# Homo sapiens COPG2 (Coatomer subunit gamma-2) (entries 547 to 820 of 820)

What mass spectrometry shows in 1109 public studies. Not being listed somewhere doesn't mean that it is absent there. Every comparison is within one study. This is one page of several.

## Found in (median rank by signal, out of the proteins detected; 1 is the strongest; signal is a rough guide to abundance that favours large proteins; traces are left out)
• HaCaT cells (Homo sapiens with Human alphaherpesvirus 1) | #2500 of 5800 (1 study)
• myospheres | #1700 of 2500 (1 study)
• breast | #2700 of 6600 (2 studies, 1900 to 3600)
• coronary artery smooth muscle cells | #2100 of 4000 (1 study)
• prefrontal cortex | #3100 of 8500 (1 study)
• myoblasts (Homo sapiens with Zika virus) | #1900 of 3300 (1 study)
• cardiac fibroblasts | #1700 of 2400 (1 study)
• JHOC-5 cells | #2800 of 6900 (2 studies, 2600 to 3100)
• Caco-2 cells (Homo sapiens with Severe acute respiratory syndrome coronavirus 2) | #2700 of 6300 (2 studies, 2500 to 2900)
• astrocytes (Homo sapiens with Human immunodeficiency virus 1 with Severe acute respiratory syndrome coronavirus 2) | #2600 of 5600 (1 study)
• epidermis | #1800 of 2600 (1 study)
• thyroid gland | #2200 of 4100 (2 studies, 2000 to 2400)
• SK-N-BE(2) cells | #2800 of 6600 (2 studies, 2700 to 2800)
• heart | #2100 of 3600 (2 studies, 1200 to 3000)
• Ishikawa cells | #2500 of 5400 (2 studies, 2300 to 2700)
• OV81.2 cells | #2900 of 7200 (1 study)
• anterior lens capsule | #2500 of 5500 (1 study)
• thymus | #1900 of 3100 (1 study)
• liver endothelial cells | #3200 of 8400 (1 study)
• HEL cells | #2600 of 5500 (1 study)
• lung adenocarcinoma cells | #2900 of 7100 (2 studies, 2100 to 3700)
• medulla oblongata | #1900 of 2900 (1 study)
• RH36 cells | #2300 of 4300 (1 study)
• skeletal muscle | #2300 of 4400 (4 studies, 100 to 2700)
• hepatocyte spheroids | #2100 of 3700 (1 study)
• cardiac organoids | #2500 of 5200 (2 studies, 2000 to 3000)
• cortical plate | #1800 of 2600 (1 study)
• right atrium | #2500 of 5200 (2 studies, 2200 to 2800)
• KMS-34 cells | #2400 of 4700 (1 study)
• CA1 region of hippocampus | #2600 of 5300 (1 study)
• glioblastoma stem cells | #2100 of 3400 (1 study)
• thoracic aorta | #2900 of 6800 (1 study)
• low-grade serous ovarian carcinoma cell lines | #2600 of 5500 (1 study)
• RPTEC/TERT1 cells | #2200 of 4000 (1 study)
• Huh7 cells | #3100 of 7500 (8 studies, middle half 2600 to 4200)
• substantia nigra | #2600 of 5200 (1 study)
• transplanted colon organoids | #2400 of 4700 (1 study)
• pelvis | #2600 of 5400 (1 study)
• myotubes | #2500 of 4800 (1 study)
• NCI-H838 cells | #2000 of 3100 (1 study)
• teratoma | #2100 of 3400 (1 study)
• Huh7 cells (Homo sapiens with SARS coronavirus) | #2900 of 6500 (1 study)
• CD4+CCR6+ T cells | #2500 of 5000 (1 study)
• EBC-1 cells | #3000 of 7100 (1 study)
• brain | #2600 of 5100 (3 studies, 150 to 2600)
• H1792 cells | #1900 of 2900 (1 study)
• exocrine pancreas parenchyma | #2800 of 5900 (1 study)
• SU.86.86 cells | #3200 of 7900 (1 study)
• prostate tumor orthograft (Homo sapiens with Mus musculus) | #2000 of 3000 (1 study)
• lung endothelial cells | #3400 of 8500 (1 study)
• NIH:OVCAR-3 cells | #2600 of 4900 (1 study)
• kidney endothelial cells | #3400 of 8500 (1 study)
• CD8+ CAR-T cells | #2900 of 6400 (1 study)
• dentate gyrus | #2600 of 4900 (1 study)
• cerebellum | #2200 of 3700 (3 studies, 1100 to 2500)
• white matter | #3100 of 6900 (1 study)
• bile duct | #2500 of 4600 (1 study)
• hippocampal graft (Homo sapiens with Mus musculus) | #3200 of 7600 (1 study)
• HCC1937 cells | #2400 of 4100 (1 study)
• T cells | #2400 of 4200 (4 studies, 1100 to 3100)
• mature monocyte-derived dendritic cells | #2300 of 3800 (1 study)
• hepatocyte-like cells | #2100 of 3300 (1 study)
• SK-N-BE(2) cells (Homo sapiens with Human alphaherpesvirus 3) | #2800 of 5600 (1 study)
• WPMY-1 cells | #2100 of 3100 (1 study)
• HT-1080 cells | #3100 of 6600 (4 studies, 2500 to 3400)
• Calu-3 cells | #3300 of 7400 (2 studies)
• dermal lymphatic endothelial cells | #2600 of 4600 (1 study)
• IMR-32 cells | #2100 of 3200 (1 study)
• brain endothelial cells | #3500 of 8500 (1 study)
• H226 cells | #2100 of 3100 (1 study)
• naive T cells | #2800 of 5400 (1 study)
• IMR-90 cells | #3300 of 7500 (1 study)
• patient-derived glioblastoma cells | #2500 of 4100 (1 study)
• NLF cells | #2300 of 3600 (1 study)
• vertebra | #2900 of 5700 (1 study)
• BeWo b30 cells | #2400 of 4000 (1 study)
• SQ20B cells | #2200 of 3200 (1 study)
• ACHN cells | #2300 of 3400 (1 study)
• proximal tubular epithelial cells | #3100 of 6400 (1 study)
• HK-2 cells (Homo sapiens with Severe acute respiratory syndrome coronavirus 2) | #2600 of 4300 (1 study)
• BE(2)-C cells | #2900 of 5400 (2 studies, 2400 to 3500)
• synovial membrane | #3300 of 7000 (1 study)
• HFF-1 cells (Homo sapiens with Human betaherpesvirus 5) | #2800 of 5100 (1 study)
• skull | #2600 of 4200 (2 studies, 2200 to 3000)
• kidney | #3200 of 6400 (1 study)
• right atrial appendage | #2500 of 3900 (1 study)
• ERα-CALUX cells | #2800 of 4700 (1 study)
• Caco-2 cells | #2900 of 5200 (5 studies, 2300 to 3100)
• HSMM-C3 cells | #2600 of 4100 (1 study)
• pancreatic stroma | #3000 of 5300 (1 study)
• craniopharyngioma | #2500 of 3600 (1 study)
• ileum | #2400 of 3500 (1 study)
• MD55A3 cells | #3600 of 7700 (1 study)
• perirhinal cortex | #2900 of 4900 (1 study)
• NBL-S cells | #2600 of 3900 (1 study)
• myocardium | #3200 of 6000 (1 study)
• 451Lu cells | #2600 of 4000 (1 study)
• VL-17A cells | #3300 of 6100 (1 study)
• prostate cancer cells | #3800 of 8400 (2 studies, 3000 to 4700)
• LM3 cells | #3100 of 5300 (1 study)
• bronchoalveolar lavage fluid | #2900 of 4600 (1 study)
• oral squamous cell carcinoma | #2900 of 4600 (1 study)
• frontal cortex | #3100 of 5300 (2 studies, 2500 to 3800)
• jejunal enterocytes | #3400 of 6200 (1 study)
• cerebral cortex | #3400 of 6100 (2 studies, 3100 to 3700)
• liver spheroids | #3400 of 5900 (1 study)
• dental pulp stem cells | #2900 of 4400 (1 study)
• pelvis bone marrow | #3300 of 5500 (1 study)
• carotid atherosclerotic plaque | #3000 of 4400 (1 study)
• choroid plexus organoids | #3600 of 6300 (1 study)
• SK-N-BE(2)-C cells | #3100 of 4700 (1 study)
• AC16 cells (Homo sapiens with Severe acute respiratory syndrome coronavirus 2) | #3000 of 4400 (1 study)
• vertebra bone marrow | #3400 of 5400 (1 study)
• CD4+ CAR-T cells | #3300 of 5100 (1 study)
• colon cancer cells | #3600 of 6100 (1 study)
• kidney tubules | #3300 of 5000 (1 study)
• aortic smooth muscle cells | #3400 of 5300 (1 study)
• AMO-1 cells | #3600 of 5300 (1 study)
• blastocyst | #3800 of 5800 (1 study)
• jejunal mucosa | #4000 of 6400 (1 study)
• valve interstitial cells | #4400 of 7600 (1 study)
• OV231 cells | #4500 of 7200 (1 study)

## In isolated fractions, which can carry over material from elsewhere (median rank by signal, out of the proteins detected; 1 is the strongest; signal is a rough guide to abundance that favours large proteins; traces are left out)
• RT4 cells, amyloid fraction | #74 of 1300 (1 study)
• HEK293 cells, polysome fractions 9-10 | #260 of 2900 (1 study)
• fetal cortex cerebroids, insoluble extracellular matrix fraction | #250 of 2500 (1 study)
• fibroblasts, cytosol (Homo sapiens with Murine respirovirus) | #400 of 5900 (1 study)
• fibroblasts, cytosol | #440 of 6100 (1 study)
• naive pluripotent stem cells, chromatin | #510 of 5600 (1 study)
• HT-1197 cells, amyloid fraction | #320 of 1500 (1 study)
• MDA-MB-231 cells, sheddome supernatant | #420 of 2100 (1 study)
• HEK293 cells, cytosol | #580 of 3500 (1 study)
• HEK293 cells, polysome fractions 11-20 | #490 of 2300 (1 study)
• T128 cells, cell surface | #600 of 2800 (1 study)
• BEL-1 cells, cell surface | #580 of 2300 (1 study)
• C-33 A cells, cytoplasm | #590 of 2300 (1 study)
• HEK293 cells, soluble fraction | #850 of 4300 (1 study)
• LNCaP cells, extracellular vesicles | #830 of 3800 (1 study)
• K562 cells, NP-40-soluble fraction | #990 of 5400 (1 study)
• rhabdomyosarcoma cells, membranes | #910 of 4500 (1 study)
• iPSC-derived cortical neurons, insoluble fraction | #850 of 3200 (1 study)
• HEK293T cells, microsomes | #1200 of 6400 (1 study)
• HEK293F cells, cytoplasm | #1100 of 5700 (1 study)
• HEK293F cells, nucleus | #1100 of 5100 (1 study)
• fibroblasts, organelles (Homo sapiens with Murine respirovirus) | #1300 of 6700 (1 study)
• A549 cells, early endosomes (Homo sapiens with Influenza A virus) | #1400 of 7400 (1 study)
• HEK293F cells, microsomes | #980 of 3500 (1 study)
• kidney organoids, cellular fraction | #1100 of 4100 (1 study)
• Jurkat cells, extracellular vesicles | #1000 of 3600 (1 study)
• engineered vascular tissue, ECM-enriched extract (guanidine) | #1500 of 7800 (1 study)
• fibroblasts, organelles | #1400 of 6700 (1 study)
• Huh7 cells, cytoplasm | #1300 of 5700 (1 study)
• engineered vascular tissue, soluble extract | #1600 of 8100 (1 study)
• NGP cells, plasma membrane | #1400 of 5500 (1 study)
• glioblastoma cells, mitochondria-associated membranes | #1800 of 7500 (1 study)
• IMR-90 cells, insoluble fraction | #1800 of 7300 (1 study)
• fibroblasts, nucleus (Homo sapiens with Murine respirovirus) | #1800 of 6600 (1 study)
• fibroblasts, nucleus | #1900 of 6600 (1 study)

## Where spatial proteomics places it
• cytosol | U2OS cells, NCI-H1568 cells, CFBE41o- cells, A549 cells

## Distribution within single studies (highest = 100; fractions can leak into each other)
• CAL-51 cells 100, MCF7 cells 80, BT-20 cells 67, T47D cells 66, down to SUM149PT cells 48
• MDA-MB-231 cells 100, MDA-MB-468 cells 79, HCC2157 cells 74, MDA-MB-453 cells 65, down to HCC1937 cells 51
• hepatic stellate cells 100, liver sinusoidal endothelial cells 70, Kupffer cells 70, hepatocytes 15
• induced pluripotent stem cells 100, HT-29 cells 67, RKO cells 41
• Caki-1 cells 100, A-498 cells 48, ECRF24 cells 31, ACHN cells 27
• BEL-1 cells cell surface 100, SEM cells cell surface 89, KOPN-8 cells cell surface 72, TOM-1 cells cell surface 66, down to EBV B lymphoblastoid cells cell surface 27
• OCI-AML3 cells 100, ML-2 cells 99, MM1 cells 88, RS4;11 cells 85, down to U-937 cells 30
• TT cells 100, COR-L24 cells 90, KYSE-270 cells 46, SU.86.86 cells 33
• embryonic stem cells 100, foreskin fibroblasts 48, 2102Ep cells 39
• HFE cells 100, MKN cells 39, NUGC cells 25
• induced pluripotent stem cells 100, iPSC-derived endothelial cells 47, HUVEC 21
• SK-N-AS cells 100, HEK293T cells 85, Jurkat cells 75, CAL-33 cells 45
• HEK293T cells 100, RPE1 cells 70, HCT116 cells 53, U2OS cells 46
• NCI-H1975 cells 100, MCF7 cells 98, K562 cells 93, SK-MEL-2 cells 87, down to BLM cells 44
• HPAC cells 100, Panc 10.05 cells 51, SW1990 cells 46, AsPC-1 cells 37, down to MIA PaCa-2 cells 23
• ES-2 cells 100, OVSAHO cells 97, KURAMOCHI cells 91, IGROV1 cells 72, down to JHOC-5 cells 41
• fractions of neural stem cells: cytosol 100, whole 83, nucleus 23
• MDA-MB-231 cells 100, MCF10A cells 43, BT-549 cells 39
• fractions of MDA-MB-231 cells: small extracellular vesicles 100, blebbisomes 80, motile vesicles 54, large extracellular vesicles 38

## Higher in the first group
• cultured human bone marrow mesenchymal stem cells; anoxia vs 20% oxygen: 1.9x (n=3)
• cultured human bone marrow mesenchymal stem cells; ischemia vs 20% oxygen: 1.7x (n=3)
• surgically resected breast tissue from patients with triple-negative breast cancer; triple-negative breast tumor vs matched adjacent non-tumor tissue: 2x (n=9)
• human Calu-3 cells; SARS-CoV-2 infection (24 h) vs mock: 1.6x (n=3)
• colorectal adenocarcinoma tissue of colorectal cancer patients vs colonic mucosa of colorectal cancer patients; colorectal adenocarcinoma vs matched benign colonic mucosa: 1.7x (n=15)
• esophageal biopsies from humans; Barrett's esophagus vs normal esophagus: 2.8x (n=5)
• human HCC827 lung adenocarcinoma cells; gefitinib-resistant HCC827/GR vs parental HCC827: 1.5x (n=3)
• human HEK293T cells; MG132 vs DMSO in cysteine-free medium: 2.3x (n=4)
• human HL-60 acute myeloid leukemia cells; venetoclax-azacitidine resistant subline vs parental: 1.7x (n=4)
• human HT-1080 cells; PSTK knockout vs wild type: 1.7x (n=5)
• human HT-1080 cells; PSTK knockout vs wild type, both treated with BSO: 1.6x (n=5)
• human induced pluripotent stem cells 201B7 vs human dermal fibroblasts HDF1388 in culture; iPSC 201B7 vs parental dermal fibroblasts: 1.7x (n=3)
• human K029A melanoma cells; chronic BRAF-inhibitor resistant vs parental, both DMSO-treated: 1.9x (n=3)
• liver tissue from patients with hepatocellular carcinoma; hepatocellular carcinoma tumor vs adjacent non-tumor tissue: 2.9x (n=124)
• liver tissue of hepatocellular carcinoma patients; hepatocellular carcinoma tumor vs matched adjacent non-tumor tissue: 1.7x (n=8)
• human LNCaP prostate cancer cells vs human RWPE-1 benign prostate epithelial cells; LNCaP prostate cancer cells vs benign RWPE-1 cells, both in MEM: 2.7x (n=3)
• human MCF7 breast cancer cells; STARD7 shRNA knockdown vs control shRNA: 1.6x (n=3)
• human MDA-MB-231 breast cancer cells vs human MCF-10A breast epithelial cells; MDA-MB-231 triple-negative breast cancer cells vs non-tumorigenic MCF-10A cells: 2.3x (n=9)
• human MDA-MB-231 triple-negative breast cancer cells; radioresistant vs parental (radiosensitive): 3.2x (n=3)
• formalin-fixed paraffin-embedded pancreas tissue from people; pancreatoblastoma vs normal: 2.4x (n=9)
• formalin-fixed paraffin-embedded pancreas tissue from people; pancreatic ductal adenocarcinoma vs normal: 1.5x (n=9)
• human PC3 prostate cancer cells vs human RWPE-1 benign prostate epithelial cells; PC3 prostate cancer cells vs benign RWPE-1 cells, both in MEM: 1.6x (n=3)
• human RD embryonal rhabdomyosarcoma cells; STAU1 knockdown vs control: 2.2x (n=3)
• sonicate fluid from arthroplasty components removed at revision surgery from people; periprosthetic joint infection vs non-infectious arthroplasty failure: 3.6x (n=24)

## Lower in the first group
• chromatin fraction of human BLaER1 cells; 24 h after induction vs uninduced, both DMSO vehicle: 1.6x (n=3)
• human CRL-1620 brain cancer cells; Plasmax vs DMEM culture medium: 1.9x (n=3)
• human induced pluripotent stem cells undergoing hepatogenic differentiation; day 12 of hepatogenic differentiation vs day 0 undifferentiated: 2.1x (n=4)
• human induced pluripotent stem cells undergoing hepatogenic differentiation; day 20 of HC3X differentiation vs day 0 undifferentiated: 2.4x (n=4)
• human HFF-1 foreskin fibroblasts; HCMV infection (48 h) vs mock, in wild-type cells: 1.6x (n=4)
• human imBMEP-A immortalized bone marrow erythroid progenitor cells; day 7 vs day 0 of differentiation: 3.4x (n=8)
• human iPSC-derived endothelial cells vs human induced pluripotent stem cells; iPSC-derived endothelial cells (day 21) vs undifferentiated iPSCs: 2.1x (n=3)
• human NGN3-inducible iPSC-derived neurons (NGN3m line) differentiated in culture; day 5 vs day 3 of doxycycline-induced NGN3 differentiation: 1.7x (n=3)
• human Ff-I01 iPSCs differentiated into hepatocyte-like cells in 2D culture; day 4 of differentiation vs day 0 iPSCs: 1.7x (n=2)
• human Ff-I01 iPSCs differentiated into hepatocyte-like cells in 2D culture; day 7 of differentiation vs day 0 iPSCs: 3.2x (n=3)
• human Ff-I01 iPSCs differentiated into hepatocyte-like cells in 2D culture; day 9 of differentiation vs day 0 iPSCs: 2.4x (n=3)
• human Ff-I01 iPSCs differentiated into hepatocyte-like cells in 2D culture; day 11 of differentiation vs day 0 iPSCs: 2x (n=3); this study has 3 more such comparisons
• formalin-fixed paraffin-embedded liver tissue from patients with hepatocellular carcinoma; lymphocyte-rich hepatocellular carcinoma vs adjacent normal tissue: 1.8x (n=13)
• monocyte-derived myeloid cells from healthy human blood donors vs monocytes from healthy human blood donors; M1 macrophages vs monocytes: 2.5x (n=3)
• monocyte-derived myeloid cells from healthy human blood donors vs monocytes from healthy human blood donors; M2 macrophages vs monocytes: 1.9x (n=3)
• human MCF7 breast cancer cells; long-term estrogen-deprived (LTED) vs parental, both serum-starved and unstimulated: 2.8x (n=3)
• human MCF7 breast cancer cells; long-term estrogen-deprived (LTED) cells in their own estrogen-free medium vs parental cells in normal medium: 2.2x (n=3)
• human MCF7 breast cancer cells; long-term estrogen deprivation vs parental regular medium: 2.2x (n=3)
• single human MDA cells; fixed for 24 h (0.3) vs fresh: 1.6x (n=19)
• single human MDA cells; fixed for 24 h (1) vs fresh: 1.7x (n=19)
• WHO grade I meningioma tumour tissue from patients; formalin-fixed paraffin-embedded vs fresh frozen preservation: 1.5x (n=8)
• pancreatic cells differentiated in vitro from human embryonic stem cell line HUES8; day 59 duct-like organoids vs day 13 pancreatic progenitors: 1.8x (n=3)
• human U251 glioblastoma cells under continuous temozolomide treatment; temozolomide for 6 days vs untreated: 1.6x (n=5)

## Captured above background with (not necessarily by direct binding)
• anti-FLAG pull-downs from human BT-16 atypical teratoid rhabdoid tumor cells; 3xFLAG-AMBRA1 pull-down vs 3xFLAG alone: quantified only in BT16 AMBRA1 (n=5)
• tagged-bait pull-downs from human Flp-In T-REx 293 cells; ADAR1 p150 EAA mutant bait vs GFP control bait, no interferon: 3.7x (n=3)
• biotinylated DNA pull-downs from nuclear extracts of human glioblastoma stem cells; IQGAP3 promoter region 1 DNA pull-down vs control pull-down: 9.6x (n=2)
• biotinylated DNA pull-downs from nuclear extracts of human glioblastoma stem cells; IQGAP3 promoter region 2 DNA pull-down vs control pull-down: 9.3x (n=2)
• NeutrAvidin pull-downs from human H1299 cells carrying doxycycline-inducible AXL-BirA*-FLAG; AXL-BirA* with doxycycline and biotin vs biotin only: quantified only in AXL BioID (n=3)
• NeutrAvidin pull-downs from human H1299 cells carrying doxycycline-inducible AXL-BirA*-FLAG; AXL-BirA* with doxycycline and biotin vs doxycycline only: quantified only in AXL BioID (n=3)
• Sec61b pull-downs from human HEK293 cells; wild-type Sec61b pull-down vs control pull-down: 40x (n=2)
• Sec61b pull-downs from human HEK293 cells; wild-type Sec61b pull-down with ER stress-inducing drug vs control pull-down: 37x (n=2)
• BirA*-FLAG bait BioID streptavidin pull-downs from human Flp-In T-REx 293 cells; Kir2.1 Δ314-315 mutant BioID vs transmembrane control BioID: 4.1x (n=3)
• GFP-Trap pull-downs from human HEK-293 T-REx Flp-In cells; GFP-METTL9 pull-down vs GFP alone: 4.5x (n=3)
• BioID streptavidin pull-downs from human HEK293 cells; AXL-BirA-HA pull-down vs BirA-HA alone, both not stimulated: 8.6x (n=3)
• BioID streptavidin pull-downs from human HEK293 cells; AXL-BirA-HA pull-down vs BirA-HA alone, both stimulated with GAS6: 13x (n=3)
• streptavidin pull-downs of biotinylated proteins from human HEK293 Flp-In T-REx cells carrying BirA*-FLAG-HDLBP; BirA*-FLAG-HDLBP induced (doxycycline) vs uninduced, both with biotin: 24x (n=2)
• anti-GFP pull-downs from human HEK293 cells infected with ASFV; GFP-MGF360-21R pull-down vs GFP alone: 2.2x (n=3)
• streptavidin pull-downs of probe-labelled HEK293 cell lysate; alkyne probe ABP816 pull-down vs DMSO: 2.4x (n=3)
• streptavidin pull-downs of probe-labelled HEK293 cell lysate; alkyne probe ABP865 pull-down vs DMSO: 3.3x (n=3)
• anti-HA immunoprecipitates from human HEK293 Flp-In T-REx FAM136A knockout cells grown on glucose; HA-CCDC127 pull-down vs mock, both in FAM136A knockout cells: quantified only in HA-CCDC127 (n=4)
• streptavidin pull-downs from human HEK293T cells transiently expressing BirA* fusion proteins; BirA*-LSD1 pull-down vs BirA*-NLS: 3.6x (n=3)
• streptavidin pull-downs from human HEK293T cells transiently expressing BirA* fusion proteins; HDAC1-BirA* pull-down vs BirA*-NLS: 3.5x (n=3)
• streptavidin pull-downs from human HEK293T cells transiently expressing BirA* fusion proteins; BirA*-CoREST1 pull-down vs BirA*-NLS: 2.8x (n=3)
• anti-ALFA pull-downs from human HEK293T CNX knockout cells; ALFA-calnexin pull-down vs empty vector pull-down: quantified only in ALFA-CNX (n=3)
• anti-GFP pull-downs from human HEK293T cells transiently expressing split-Venus fragments; FAM134C homodimer pull-down vs Venus fragments alone: quantified only in FAM134C homodimer (n=3)
• immunoprecipitates from human HEK293T cells; GFP-SPP anti-GFP pull-down vs GFP alone anti-GFP pull-down: quantified only in anti-GFP, GFP-SPP (n=3)
• RNA-binding protein pull-downs from human Jurkat T cells co-incubated with EVs from RBE cells; EV RNA-tagged pull-down vs control, 1 h co-incubation: 2.5x (n=3)
• streptavidin pull-downs from human MCF-7 SCYL1 knockout cells expressing BirA fusion proteins; SCYL1(WT)-BirA vs BirA only: 2.2x (n=12)
• anti-GFP pull-downs from human MDA-MB-231 breast cancer cells stably expressing GFP or GFP-PRICKLE1; GFP-PRICKLE1 pull-down vs GFP alone: 5.4x (n=2)
• streptavidin pull-downs from human NB4 promyelocytic leukemia cells differentiated with ATRA for 7 days; BirA-KINDLIN3 vs wild type, both with biotin: 18x (n=3)
• streptavidin pull-downs from human NB4 promyelocytic leukemia cells differentiated with ATRA for 7 days; BirA-KINDLIN3 vs wild type, both without added biotin: 7.4x (n=3)
• anti-HA pull-downs from human SH-SY5Y cells stably expressing HA-FLAG-tagged proteins; HA-FLAG-CCNF pull-down vs HA-FLAG-TBC1D7 pull-down: 14x (n=3)
• anti-Flag pull-downs from human SW620 colorectal cancer cells; SLAP-Flag pull-down vs control pull-down: 2.8x (n=3)

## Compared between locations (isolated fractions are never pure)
• Homo sapiens A549 cells; late vs early endosomes, infected without amphotericin B: 1.8x lower (n=3)
• Homo sapiens CD4+ T cells; nucleus vs cytosol, resting cells: 2x lower (n=3)
• Homo sapiens cultured cells; nucleus vs cytoplasm in mock-infected cells: 8.6x lower (n=4)
• conditioned medium of human DiFi colorectal cancer cells; supermeres vs extracellular vesicle pellet, 2D culture: 3.8x lower (n=3)
• conditioned medium of human DiFi colorectal cancer cells; supermeres vs extracellular vesicle pellet, 3D culture: quantified only in EV pellet 3D (n=3)
• Homo sapiens; embryonic stem cells vs foreskin fibroblasts: 1.9x higher (n=3)
• laser-capture microdissected formalin-fixed lung tissue from humans; epithelium overlying fibroblastic foci vs IPF alveoli: 2.6x higher (n=11)
• Homo sapiens; foreskin fibroblasts vs H9 embryonic stem cells: 1.4x lower (n=3)
• human HEK293T cells expressing cleavable epitope-tagged SEC61b; microsomes vs cell lysate: 1.3x lower (n=3)
• Homo sapiens; hepatic stellate cells vs hepatocytes: 5.8x higher (n=3)
• Homo sapiens; HT-29 cells vs iPSCs: 1.5x lower (n=3)
• Homo sapiens; HUVECs vs iPSCs: 4.8x lower (n=3)
• Homo sapiens; KURAMOCHI vs NIHOVCAR3 cells: 1.5x higher (n=6)
• Homo sapiens; liver sinusoidal endothelial cells vs hepatocytes: 4.9x higher (n=3)
• extracellular vesicles from human MDA-MB-231 breast cancer cells; MoVes vs small EVs: 1.8x lower (n=3)
• Homo sapiens; monocytes vs CD8+ T cells: quantified only in Monocytes (n=4)
• human neural stem cells; nucleus vs whole cell input: 3.3x lower (n=4)
• human neural stem cells; nucleus vs cytosol: 4.3x lower (n=4)
• Homo sapiens; RKO cells vs iPSCs: 2.4x lower (n=3)
• Homo sapiens; fibroblast-like synoviocytes vs mesenchymal stromal cells: 1.6x lower (n=5)